**Drosophila melanogaster BcDNA:LD22339 5'-deoxynucleotidase HDDC2**

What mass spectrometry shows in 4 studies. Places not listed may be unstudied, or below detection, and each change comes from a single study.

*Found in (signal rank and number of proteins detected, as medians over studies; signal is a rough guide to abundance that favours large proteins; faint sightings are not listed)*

* flight muscle | no. 1300 of 2200 (1 study)
* head | no. 2900 of 5500 (2 studies, 1900 to 3800)
* prepupa | no. 3600 of 6900 (1 study)